== VIT_19s0085g01030 Metacaspase-5, Vitis vinifera [F6H9S5] ==

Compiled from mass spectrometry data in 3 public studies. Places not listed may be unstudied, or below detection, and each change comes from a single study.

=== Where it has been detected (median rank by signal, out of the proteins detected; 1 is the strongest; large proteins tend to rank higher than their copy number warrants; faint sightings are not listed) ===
- leaf petiole  no. 150 of 3900 (1 study)
- leaf petiole (Vitis vinifera with Grapevine red blotch virus)  no. 170 of 4000 (1 study)
- berry mesocarp  no. 260 of 1400 (1 study)
- berry skin (Vitis vinifera with Vitis berlandieri with Vitis riparia)  no. 260 of 1000 (1 study)
- young leaf (Vitis vinifera with Grapevine red blotch virus)  no. 480 of 2400 (1 study)
- young leaf  no. 490 of 2400 (1 study)
- leaf (Vitis vinifera with Grapevine red blotch virus)  no. 590 of 3000 (1 study)
- leaf  no. 610 of 2900 (1 study)
- berry skin (Vitis vinifera with Vitis labrusca)  no. 370 of 820 (1 study)
- berry skin  no. 440 of 1000 (1 study)